C18H7.1, VWFA domain-containing protein, Caenorhabditis elegans

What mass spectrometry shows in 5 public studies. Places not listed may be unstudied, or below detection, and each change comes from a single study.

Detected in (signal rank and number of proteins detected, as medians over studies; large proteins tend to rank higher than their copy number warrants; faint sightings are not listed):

- dauer larva	rank 1100 of 3100 (1 study)
- whole animal	rank 4200 of 6000 (1 study)

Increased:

- whole L1 larvae of Caenorhabditis elegans (wild type N2) | UV-B (60 mJ/cm2, 6 h) vs mock treatment | 1.8-fold (n=5)
- whole L1 larvae of Caenorhabditis elegans lin-52(n771) mutants | UV-B (60 mJ/cm2, 6 h) vs mock treatment | 1.9-fold (n=5)
- whole Caenorhabditis elegans worms | ufd-3 mutant vs wild type | 2.1-fold (n=3)
- whole adult C. elegans worms | daf-2(e1370) vs wild type, both at day 15 of adulthood | quantified only in daf-2 day 15 (n=4)
- whole 4-day-old adult Caenorhabditis elegans EG1285 unc-47p::GFP GABAergic reporter worms | 200 µg/mL silica nanoparticles vs water mock control | quantified only in silica NPs (n=6)

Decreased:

- whole daf-2(e1370) mutant Caenorhabditis elegans larvae | L3 larvae (exiting dauer) vs dauer larvae | quantified only in dauer (n=3)